Title: Rutin

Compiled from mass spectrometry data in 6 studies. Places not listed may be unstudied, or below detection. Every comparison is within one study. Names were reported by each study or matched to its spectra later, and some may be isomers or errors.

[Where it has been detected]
* fruit (Eriobotrya japonica): 1 study
* edible part (Malus domestica): 1 study
* old leaf (Malus domestica x Pyrus communis): 1 study
* young leaf (Malus domestica x Pyrus communis): 1 study
* edible part (Ocimum basilicum): 1 study
* fruit (Phoenix dactylifera): 1 study
* edible part (Pyrus communis): 1 study
* old leaf (Pyrus communis): 1 study
* young leaf (Pyrus communis): 1 study
* edible part (Solanum lycopersicum): 1 study

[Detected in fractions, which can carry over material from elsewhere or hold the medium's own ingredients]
* egg, polar extract (Apis mellifera): 1 study

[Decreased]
* leaves of soil-grown Arabidopsis thaliana Col-0 plants, 4 weeks old; nit1 knockout vs wild type: 1.5x (n=6)

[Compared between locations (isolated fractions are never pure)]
* Malus domestica x Pyrus communis; young leaf vs old leaf: 1.8x higher (n=3)